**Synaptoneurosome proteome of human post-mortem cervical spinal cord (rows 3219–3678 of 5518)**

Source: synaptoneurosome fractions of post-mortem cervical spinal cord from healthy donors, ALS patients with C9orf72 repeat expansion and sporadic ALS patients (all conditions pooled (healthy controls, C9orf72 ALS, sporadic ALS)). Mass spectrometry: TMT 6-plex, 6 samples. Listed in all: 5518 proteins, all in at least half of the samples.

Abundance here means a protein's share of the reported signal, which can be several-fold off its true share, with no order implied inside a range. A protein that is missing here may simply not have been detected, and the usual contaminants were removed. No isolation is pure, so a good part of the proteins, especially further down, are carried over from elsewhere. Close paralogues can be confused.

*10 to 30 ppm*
gene_name	name
AAMP	Angio-associated migratory cell protein
ACP2	Lysosomal acid phosphatase
ACSS2	Acetyl-coenzyme A synthetase, cytoplasmic
ADAM11	Disintegrin and metalloproteinase domain-containing protein 11
ADAM9	Disintegrin and metalloproteinase domain-containing protein 9
ADHFE1	Hydroxyacid-oxoacid transhydrogenase, mitochondrial
ADI1	Acireductone dioxygenase
ADO	2-aminoethanethiol dioxygenase
ADSL	Adenylosuccinate lyase
AGA	N(4)-(beta-N-acetylglucosaminyl)-L-asparaginase
AGAP3	Arf-GAP with GTPase, ANK repeat and PH domain-containing protein 3
AGPAT1	1-acyl-sn-glycerol-3-phosphate acyltransferase alpha
AGTPBP1	Cytosolic carboxypeptidase 1
AIF1	Allograft inflammatory factor 1
AKT3	RAC-gamma serine/threonine-protein kinase
ALDH1L2	Mitochondrial 10-formyltetrahydrofolate dehydrogenase
ALOX5	Polyunsaturated fatty acid 5-lipoxygenase
ANKRD13D	Ankyrin repeat domain-containing protein 13D
AP3S1	AP-3 complex subunit sigma-1
AP3S2	AP-3 complex subunit sigma-2
APLP1	Amyloid beta precursor like protein 1
ARF5	ADP-ribosylation factor 5
ARHGEF1	Rho guanine nucleotide exchange factor 1
ARPIN	Arpin
ATG9A	Autophagy-related protein 9A
ATP6AP2	Renin receptor
ATP6V0C	V-type proton ATPase 16 kDa proteolipid subunit c
ATP8A2	Phospholipid-transporting ATPase IB
ATXN2	Ataxin-2
AVL9	Late secretory pathway protein AVL9 homolog
BANF1	Barrier-to-autointegration factor
BAX	Apoptosis regulator BAX
BBS1	BBSome complex member BBS1
BCAT1	Branched-chain-amino-acid aminotransferase, cytosolic
BCKDHB	2-oxoisovalerate dehydrogenase subunit beta, mitochondrial
BCL2L2	Bcl-2-like protein 2
BECN1	Beclin-1
BLTP3B	Bridge-like lipid transfer protein family member 3B
BNIP1	Vesicle transport protein SEC20
BTN2A1	Butyrophilin subfamily 2 member A1
C18orf32	UPF0729 protein C18orf32
C8orf82	UPF0598 protein C8orf82
CALCB	Calcitonin gene-related peptide 2
CALCOCO1	Calcium-binding and coiled-coil domain-containing protein 1
CARS2	Probable cysteine--tRNA ligase, mitochondrial
CARTPT	Cocaine- and amphetamine-regulated transcript protein
CBX3	Chromobox protein homolog 3
CC2D1A	Coiled-coil and C2 domain-containing protein 1A
CCDC28A	Coiled-coil domain-containing protein 28A
CCDC65	Dynein regulatory complex subunit 2
CCPG1	Cell cycle progression protein 1
CD14	Monocyte differentiation antigen CD14
CD74	HLA class II histocompatibility antigen gamma chain
CDC16	Cell division cycle protein 16 homolog
CDC42EP2	Cdc42 effector protein 2
CDC42SE2	CDC42 small effector protein 2
CDIP1	Cell death-inducing p53-target protein 1
CDK14/CDK15	Cyclin-dependent kinase 14
CDK17	Cyclin-dependent kinase 17
CDV3	Protein CDV3 homolog
CERS2	Ceramide synthase 2
CES2	Cocaine esterase
CFAP20	Cilia- and flagella-associated protein 20
CHN2	Beta-chimaerin
CIAO1	Probable cytosolic iron-sulfur protein assembly protein CIAO1
CIB1	Calcium and integrin-binding protein 1
CISD3	CDGSH iron-sulfur domain-containing protein 3, mitochondrial
CLMN	Calmin
CLPTM1	Putative lipid scramblase CLPTM1
CLSTN1	Calsyntenin-1
CMIP	C-Maf-inducing protein
CNNM2	Metal transporter CNNM2
CNNM3	Metal transporter CNNM3
CNPY4	Protein canopy homolog 4
COG7	Conserved oligomeric Golgi complex subunit 7
COMMD10	COMM domain-containing protein 10
COMMD4	COMM domain-containing protein 4
COMMD6	COMM domain-containing protein 6
COPE	Coatomer subunit epsilon
COPG2	Coatomer subunit gamma-2
COPZ1	Coatomer subunit zeta-1
CPLX1	Complexin-1
CPS1	Carbamoyl-phosphate synthase [ammonia], mitochondrial
CRELD1	Protein disulfide isomerase CRELD1
CRP	C-reactive protein
CTNNAL1	Alpha-catulin
CTSH	Pro-cathepsin H
CYP46A1	Cholesterol 24-hydroxylase
CYP51A1	Lanosterol 14-alpha demethylase
DAGLA	Diacylglycerol lipase-alpha
DAGLB	Diacylglycerol lipase-beta
DCTD	Deoxycytidylate deaminase
DCUN1D1	DCN1-like protein 1
DDR2	Discoidin domain-containing receptor 2
DEGS1	Sphingolipid delta(4)-desaturase DES1
DENND10/DENND10P1	DENN domain-containing protein 10
DHRS1	Dehydrogenase/reductase SDR family member 1
DHX36	ATP-dependent DNA/RNA helicase DHX36
DLGAP1	Disks large-associated protein 1
DOCK2	Dedicator of cytokinesis protein 2
DOP1B	Protein DOP1B
DPM1	Dolichol-phosphate mannosyltransferase subunit 1
DTD1	D-aminoacyl-tRNA deacylase 1
DUSP14	Dual specificity protein phosphatase 14
DUSP23	Dual specificity protein phosphatase 23
DYRK1A	Dual specificity tyrosine-phosphorylation-regulated kinase 1A
EARS2	Nondiscriminating glutamyl-tRNA synthetase EARS2, mitochondrial
EFL1	Elongation factor-like GTPase 1
EHD2	EH domain-containing protein 2
EIF2B5	Translation initiation factor eIF2B subunit epsilon
ELMOD1	ELMO domain-containing protein 1
ELP1	Elongator complex protein 1
ELP2	Elongator complex protein 2
EMC2	ER membrane protein complex subunit 2
EMP3	Epithelial membrane protein 3
ENO3	Beta-enolase
EPB42	Protein 4.2
EPM2AIP1	EPM2A-interacting protein 1
EPN1	Epsin-1
EPS8	Epidermal growth factor receptor kinase substrate 8
ERC2	ERC protein 2
ERG28	Ergosterol biosynthetic protein 28 homolog
EXD2	Exonuclease 3'-5' domain-containing protein 2
FAM120B	Constitutive coactivator of peroxisome proliferator-activated receptor gamma
FAM120C	Constitutive coactivator of PPAR-gamma-like protein 2
FAM136A	Protein FAM136A
FAM91A1	Protein FAM91A1
FBP1	Fructose-1,6-bisphosphatase 1
FBXL18	F-box/LRR-repeat protein 18
FBXL20	F-box/LRR-repeat protein 20
FBXO7	F-box only protein 7
FER	Tyrosine-protein kinase Fer
FERMT3	Fermitin family homolog 3
FKBP9	Peptidyl-prolyl cis-trans isomerase FKBP9
FOCAD	Focadhesin
FOLR2	Folate receptor beta
FRY	Protein furry homolog
FUBP3	Far upstream element-binding protein 3
GABBR2	Gamma-aminobutyric acid type B receptor subunit 2
GADD45GIP1	Large ribosomal subunit protein mL64
GALK2	N-acetylgalactosamine kinase
GALM	Galactose mutarotase
GAS2L1	GAS2-like protein 1
GBA2	Non-lysosomal glucosylceramidase
GCAT	2-amino-3-ketobutyrate coenzyme A ligase, mitochondrial
GDE1	Glycerophosphodiester phosphodiesterase 1
GGA1	ADP-ribosylation factor-binding protein GGA1
GGA2	ADP-ribosylation factor-binding protein GGA2
GHITM	Growth hormone-inducible transmembrane protein
GIMAP4	GTPase IMAP family member 4
GJB6	Gap junction beta-6 protein
GLUD2	Glutamate dehydrogenase 2, mitochondrial
GNG7	Guanine nucleotide-binding protein G(I)/G(S)/G(O) subunit gamma-7
GOLGA4	Golgin subfamily A member 4
GPC1	Glypican-1
GPRIN1	G protein-regulated inducer of neurite outgrowth 1
GPSM1	G-protein-signaling modulator 1
GRIN2D	Glutamate receptor ionotropic, NMDA 2D
GRK6	G protein-coupled receptor kinase 6
GRM3	Metabotropic glutamate receptor 3
GRM5	Metabotropic glutamate receptor 5
GUSB	Beta-glucuronidase
H1-5	Histone H1.5
HARS2	Histidine--tRNA ligase, mitochondrial
HBG1/HBG2	Hemoglobin subunit gamma-1
HCN4	Potassium/sodium hyperpolarization-activated cyclic nucleotide-gated channel 4
HDDC2	5'-deoxynucleotidase HDDC2
HDHD5	Haloacid dehalogenase-like hydrolase domain-containing 5
HEATR5A	HEAT repeat-containing protein 5A
HECTD3	E3 ubiquitin-protein ligase HECTD3
HEPH	Hephaestin
HLA-C	HLA class I histocompatibility antigen, C alpha chain
HMGN2	Non-histone chromosomal protein HMG-17
HPCAL4	Hippocalcin-like protein 4
HYCC1	Hyccin
IDUA	Alpha-L-iduronidase
IFNGR1	Interferon gamma receptor 1
IFT122	Intraflagellar transport protein 122 homolog
INPPL1	Phosphatidylinositol 3,4,5-trisphosphate 5-phosphatase 2
ISOC2	Isochorismatase domain-containing protein 2
ITGAM	Integrin alpha-M
ITGAX	Integrin alpha-X
ITPK1	Inositol-tetrakisphosphate 1-kinase
ITPR1	Inositol 1,4,5-trisphosphate-gated calcium channel ITPR1
JAKMIP3	Janus kinase and microtubule-interacting protein 3
KANK1	KN motif and ankyrin repeat domain-containing protein 1
KATNAL1	Katanin p60 ATPase-containing subunit A-like 1
KCTD7	BTB/POZ domain-containing protein KCTD7
KCTD8	BTB/POZ domain-containing protein KCTD8
KIF1C	Kinesin-like protein KIF1C
KLC4	Kinesin light chain 4
LAMP2	Lysosome-associated membrane glycoprotein 2
LAMP5	Lysosome-associated membrane glycoprotein 5
LAMTOR2	Ragulator complex protein LAMTOR2
LDB3	LIM domain-binding protein 3
LIFR	Leukemia inhibitory factor receptor
LIN7A	Protein lin-7 homolog A
LMAN2L	VIP36-like protein
LPCAT1	Lysophosphatidylcholine acyltransferase 1
LPP	Lipoma-preferred partner
LRRC8C	Volume-regulated anion channel subunit LRRC8C
LRRFIP2	Leucine-rich repeat flightless-interacting protein 2
LSM12	Protein LSM12
LUC7L2	Putative RNA-binding protein Luc7-like 2
LYPLA1	Acyl-protein thioesterase 1
M6PR	Cation-dependent mannose-6-phosphate receptor
MAGOH/MAGOHB	Protein mago nashi homolog
MAIP1	m-AAA protease-interacting protein 1, mitochondrial
MAP3K20	Mitogen-activated protein kinase kinase kinase 20
MAPK11	Mitogen-activated protein kinase 11
MAPK8IP1	C-Jun-amino-terminal kinase-interacting protein 1
MARCHF5	E3 ubiquitin-protein ligase MARCHF5
MARK3	MAP/microtubule affinity-regulating kinase 3
MBNL1/MBNL2/MBNL3	Muscleblind-like protein 1
MBOAT7	Membrane-bound acylglycerophosphatidylinositol O-acyltransferase MBOAT7
MCC	Colorectal mutant cancer protein
MICAL1	[F-actin]-monooxygenase MICAL1
MICALL1	MICAL-like protein 1
MICOS13	MICOS complex subunit MIC13
MIGA1	Mitoguardin 1
MINDY3	Ubiquitin carboxyl-terminal hydrolase MINDY-3
MIX23	Protein MIX23
MKRN2	E3 ubiquitin-protein ligase makorin-2
MLF2	Myeloid leukemia factor 2
MMAA	Methylmalonic aciduria type A protein, mitochondrial
MOB3A	MOB kinase activator 3A
MOB4	MOB-like protein phocein
MOCS3	Adenylyltransferase and sulfurtransferase MOCS3
MPC1	Mitochondrial pyruvate carrier 1
MPO	Myeloperoxidase
MPZL1	Myelin protein zero-like protein 1
MRPL12	Large ribosomal subunit protein bL12m
MRPL13	Large ribosomal subunit protein uL13m
MRPL22	Large ribosomal subunit protein uL22m
MRPL38	Large ribosomal subunit protein mL38
MRPL48	Large ribosomal subunit protein mL48
MRPL57	Large ribosomal subunit protein mL63
MRPS15	Small ribosomal subunit protein uS15m
MRPS26	Small ribosomal subunit protein mS26
MRPS34	Small ribosomal subunit protein mS34
MT-CO1	Cytochrome c oxidase subunit 1
MT-ND1	NADH-ubiquinone oxidoreductase chain 1
MT3	Metallothionein-3
MTHFS	5-formyltetrahydrofolate cyclo-ligase
MTMR7	Phosphatidylinositol-3-phosphate phosphatase MTMR7
MTSS1	Protein MTSS 1
MTUS1	Microtubule-associated tumor suppressor 1
NAA35	N-alpha-acetyltransferase 35, NatC auxiliary subunit
NAA50	N-alpha-acetyltransferase 50
NARS2	Asparaginyl-tRNA synthetase
NCK1	SH2/SH3 adapter protein NCK1
NCK2	Cytoplasmic protein NCK2
NDUFS4	NADH dehydrogenase [ubiquinone] iron-sulfur protein 4, mitochondrial
NEBL	Nebulette
NECAP2	Adaptin ear-binding coat-associated protein 2
NECTIN1	Nectin-1
NFIA	Nuclear factor 1 A-type
NFKB1	Nuclear factor NF-kappa-B p105 subunit
NGEF	Ephexin-1
NINJ2	Ninjurin-2
NKIRAS1	NF-kappa-B inhibitor-interacting Ras-like protein 1
NMD3	60S ribosomal export protein NMD3
NPTX1	Neuronal pentraxin-1
NUDT21	Cleavage and polyadenylation specificity factor subunit 5
NUP205	Nuclear pore complex protein Nup205
OCIAD2	OCIA domain-containing protein 2
OGN	Mimecan
OS9	Protein OS-9
OSBP2	Oxysterol-binding protein 2
OSBPL11	Oxysterol-binding protein-related protein 11
OSCP1	Protein OSCP1
OTUD6B	Deubiquitinase OTUD6B
OXSM	3-oxoacyl-[acyl-carrier-protein] synthase, mitochondrial
PALM2AKAP2	PALM2-AKAP2 fusion protein
PAQR4	Progestin and adipoQ receptor family member 4
PAXX	Protein PAXX
PCDH1	Protocadherin-1
PCDH9	Protocadherin-9
PCLO	Protein piccolo
PCSK1	Neuroendocrine convertase 1
PCSK2	Neuroendocrine convertase 2
PCYT1A	Choline-phosphate cytidylyltransferase A
PDCD10	Programmed cell death protein 10
PDCD5	Programmed cell death protein 5
PDE1B	Dual specificity calcium/calmodulin-dependent 3',5'-cyclic nucleotide phosphodiesterase 1B
PDXDC1/PDXDC2P	Pyridoxal-dependent decarboxylase domain-containing protein 1
PEX5	Peroxisomal targeting signal 1 receptor
PGGT1B	Geranylgeranyl transferase type-1 subunit beta
PGS1	CDP-diacylglycerol--glycerol-3-phosphate 3-phosphatidyltransferase, mitochondrial
PHKG2	Phosphorylase b kinase gamma catalytic chain, liver/testis isoform
PHLDA3	Pleckstrin homology-like domain family A member 3
PHLPP1	PH domain leucine-rich repeat-containing protein phosphatase 1
PHYKPL	5-phosphohydroxy-L-lysine phospho-lyase
PI4K2A	Phosphatidylinositol 4-kinase type 2-alpha
PIGK	GPI-anchor transamidase
PIGS	GPI-anchor transamidase component PIGS
PIK3CA	Phosphatidylinositol 4,5-bisphosphate 3-kinase catalytic subunit alpha isoform
PIP4P2	Type 2 phosphatidylinositol 4,5-bisphosphate 4-phosphatase
PLA2G4C	Cytosolic phospholipase A2 gamma
PLEKHA6	Pleckstrin homology domain-containing family A member 6
PLEKHH2	Pleckstrin homology domain-containing family H member 2
PLSCR1	Phospholipid scramblase 1
POLR2L	DNA-directed RNA polymerases I, II, and III subunit RPABC5
PPAT	Amidophosphoribosyltransferase
PPIH	Peptidyl-prolyl cis-trans isomerase H
PPP1R12B	Protein phosphatase 1 regulatory subunit 12B
PPP2CB	Serine/threonine-protein phosphatase 2A catalytic subunit beta isoform
PREX2	Phosphatidylinositol 3,4,5-trisphosphate-dependent Rac exchanger 2 protein
PRKAB2	5'-AMP-activated protein kinase subunit beta-2
PSIP1	PC4 and SFRS1-interacting protein
PTPMT1	Phosphatidylglycerophosphatase and protein-tyrosine phosphatase 1
PTRH2	Peptidyl-tRNA hydrolase 2, mitochondrial
PURB	Transcriptional regulator protein Pur-beta
PYCR2	Pyrroline-5-carboxylate reductase 2
RAB27B	Ras-related protein Rab-27B
RAB29	Ras-related protein Rab-7L1
RAB32	Ras-related protein Rab-32
RAB37	Ras-related protein Rab-37
RABEP2	Rab GTPase-binding effector protein 2
RALBP1	RalA-binding protein 1
RASA2	Ras GTPase-activating protein 2
RASGRP2	RAS guanyl-releasing protein 2
RASL12	Ras-like protein family member 12
RBM8A	RNA-binding protein 8A
RBSN	Rabenosyn-5
RDH10	Retinol dehydrogenase 10
RECQL	ATP-dependent DNA helicase Q1
RETREG1	Reticulophagy regulator 1
RFFL	E3 ubiquitin-protein ligase rififylin
RGS19	Regulator of G-protein signaling 19
RGS3	Regulator of G-protein signaling 3
RGS6	Regulator of G-protein signaling 6
RHOBTB3	Rho-related BTB domain-containing protein 3
RHOQ	Rho-related GTP-binding protein RhoQ
RIC8A	Chaperone Ric-8A
RIPOR1	Rho family-interacting cell polarization regulator 1
RNF170	E3 ubiquitin-protein ligase RNF170
RNF214	RING finger protein 214
RPAP1	RNA polymerase II-associated protein 1
RPL29	Large ribosomal subunit protein eL29
RPS15	Small ribosomal subunit protein uS19
RRM2B	Ribonucleoside-diphosphate reductase subunit M2 B
RSU1	Ras suppressor protein 1
RUFY1	RUN and FYVE domain-containing protein 1
RUSF1	RUS family member 1
S100A11	Protein S100-A11
S100A16	Protein S100-A16
SAE1	SUMO-activating enzyme subunit 1
SAR1B	Small COPII coat GTPase SAR1B
SCAMP2	Secretory carrier-associated membrane protein 2
SCD	Stearoyl-CoA desaturase
SCG5	Neuroendocrine protein 7B2
SCLY	Selenocysteine lyase
SDC3	Syndecan-3
SDC4	Syndecan-4
SEC61B	Protein transport protein Sec61 subunit beta
SEH1L	Nucleoporin SEH1
SERBP1	SERPINE1 mRNA-binding protein 1
SF3B1	Splicing factor 3B subunit 1
SFXN4	Sideroflexin-4
SH3GL1	Endophilin-A2
SH3PXD2A	SH3 and PX domain-containing protein 2A
SH3PXD2B	SH3 and PX domain-containing protein 2B
SLC12A9	Solute carrier family 12 member 9
SLC20A2	Sodium-dependent phosphate transporter 2
SLC25A14	Brain mitochondrial carrier protein 1
SLC25A19	Mitochondrial thiamine pyrophosphate carrier
SLC25A23	Mitochondrial adenyl nucleotide antiporter SLC25A23
SLC25A27	Mitochondrial uncoupling protein 4
SLC25A46	Mitochondrial outer membrane protein SLC25A46
SLC33A1	Acetyl-coenzyme A transporter 1
SLC35A4	SLC35A4 upstream open reading frame protein
SLC4A10	Sodium-driven chloride bicarbonate exchanger
SLC5A6	Sodium-dependent multivitamin transporter
SLC7A11	Cystine/glutamate transporter
SLC9A6	Sodium/hydrogen exchanger 6
SMAD2/SMAD3/SMAD9	Mothers against decapentaplegic homolog 2
SMG9	Nonsense-mediated mRNA decay factor SMG9
SMU1	WD40 repeat-containing protein SMU1
SNAP29	Synaptosomal-associated protein 29
SNRPD2	Small nuclear ribonucleoprotein Sm D2
SNTB2	Beta-2-syntrophin
SOD3	Extracellular superoxide dismutase [Cu-Zn]
SPATA13	Spermatogenesis-associated protein 13
SPIRE1	Protein spire homolog 1
SPP1	Osteopontin
SQSTM1	Sequestosome-1
SRGAP1	SLIT-ROBO Rho GTPase-activating protein 1
SRPRA	Signal recognition particle receptor subunit alpha
SSR4	Translocon-associated protein subunit delta
SST	Somatostatin
STAU1	Double-stranded RNA-binding protein Staufen homolog 1
STMN3	Stathmin-3
STOML2	Stomatin-like protein 2, mitochondrial
STS	Steryl-sulfatase
SYNGAP1	Ras/Rap GTPase-activating protein SynGAP
SYT11	Synaptotagmin-11
TAF15	TATA-binding protein-associated factor 2N
TAMM41	Phosphatidate cytidylyltransferase, mitochondrial
TANGO2	Transport and Golgi organization protein 2 homolog
TATDN1	Deoxyribonuclease TATDN1
TAX1BP1	Tax1-binding protein 1
TBC1D5	TBC1 domain family member 5
TBCC	Tubulin-specific chaperone C
TBCEL	Tubulin-specific chaperone cofactor E-like protein
TBCK	TBC domain-containing protein kinase-like protein
TCP11L1	T-complex protein 11-like protein 1
TDRD7	Tudor domain-containing protein 7
TES	Testin
TGOLN2	Trans-Golgi network integral membrane protein 2
THTPA	Thiamine-triphosphatase
THYN1	Thymocyte nuclear protein 1
TIMM10	Mitochondrial import inner membrane translocase subunit Tim10
TIMM22	Mitochondrial import inner membrane translocase subunit Tim22
TM9SF4	Transmembrane 9 superfamily member 4
TMEM106B	Transmembrane protein 106B
TMEM132E	Transmembrane protein 132E
TMEM47	Transmembrane protein 47
TMEM70	Transmembrane protein 70, mitochondrial
TMEM9B	Transmembrane protein 9B
TNKS1BP1	182 kDa tankyrase-1-binding protein
TOMM22	Mitochondrial import receptor subunit TOM22 homolog
TP53BP2	Apoptosis-stimulating of p53 protein 2
TPR	Nucleoprotein TPR
TRA2B	Transformer-2 protein homolog beta
TRAPPC2B/TRAPPC2	Trafficking protein particle complex subunit 2B
TRAPPC5	Trafficking protein particle complex subunit 5
TRAPPC6B	Trafficking protein particle complex subunit 6B
TRIP12	E3 ubiquitin-protein ligase TRIP12
TSPAN15	Tetraspanin-15
TTC39C	Tetratricopeptide repeat protein 39C
TUBGCP2	Gamma-tubulin complex component 2
TXNDC9	Thioredoxin domain-containing protein 9
UAP1L1	UDP-N-acetylhexosamine pyrophosphorylase-like protein 1
UBA2	SUMO-activating enzyme subunit 2
UBA3	NEDD8-activating enzyme E1 catalytic subunit
UBE3B	Ubiquitin-protein ligase E3B
UBL4A	Ubiquitin-like protein 4A
UBQLN1	Ubiquilin-1
UBQLN4	Ubiquilin-4
ULK3	Serine/threonine-protein kinase ULK3
USE1	Vesicle transport protein USE1
USP12	Ubiquitin carboxyl-terminal hydrolase 12
VARS2	Valine--tRNA ligase, mitochondrial
VCAM1	Vascular cell adhesion protein 1
VIPAS39	Spermatogenesis-defective protein 39 homolog
WARS2	Tryptophan--tRNA ligase, mitochondrial
WASF3	Actin-binding protein WASF3
WASL	Actin nucleation-promoting factor WASL
WDR17	WD repeat-containing protein 17
WDR41	WD repeat-containing protein 41
WDR45	WD repeat domain phosphoinositide-interacting protein 4
WDR45B	WD repeat domain phosphoinositide-interacting protein 3
WDR77	Methylosome protein WDR77
WDR81	WD repeat-containing protein 81
WLS	Protein wntless homolog
XPNPEP3	Xaa-Pro aminopeptidase 3
ZC2HC1A	Zinc finger C2HC domain-containing protein 1A
ZFYVE1	Zinc finger FYVE domain-containing protein 1
ZFYVE21	Zinc finger FYVE domain-containing protein 21